UvrABC system protein B (uvrB) in Bacillus subtilis

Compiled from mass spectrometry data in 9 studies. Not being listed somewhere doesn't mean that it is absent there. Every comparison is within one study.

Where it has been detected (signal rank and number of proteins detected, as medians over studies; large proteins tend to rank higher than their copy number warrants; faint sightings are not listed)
  spores  rank 390 of 1500 (2 studies, 220 to 550)
  pellicle biofilm  rank 780 of 2500 (1 study)
  cultured cells  rank 730 of 1700 (5 studies, 250 to 1100)
  spores and germinating cells  rank 680 of 1500 (1 study)

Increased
  Bacillus subtilis PY79 wild-type cells; 3% ethanol (60 min) vs untreated: 2.3x (n=3)
  Bacillus subtilis PY79 cells with clean deletion of rsbRA-rsbS and all other stressosome components; 3% ethanol (60 min) vs untreated, in stressosome deletion strain: 2x (n=3)
  Bacillus subtilis PY79 cells with stop codons in rsbRA and rsbS and deletion of other stressosome components; 3% ethanol (60 min) vs untreated, in rsbRA/rsbS stop-codon strain: 1.7x (n=3)
  Bacillus subtilis 168 cells grown in LB; transition phase vs late exponential phase, ymcA deletion: 2.3x (n=4)
  Bacillus subtilis 168 cells grown in LB; transition phase vs late exponential phase, (p)ppGpp0 mutant: 3.8x (n=4)
  Bacillus subtilis 168 cells grown in LB; transition phase vs late exponential phase, (p)ppGpp0 ymcA double mutant: 4.1x (n=4)
  pellicle biofilm of Bacillus subtilis NCIB 3610; 32 h vs 8 h of biofilm growth: 1.6x (n=3)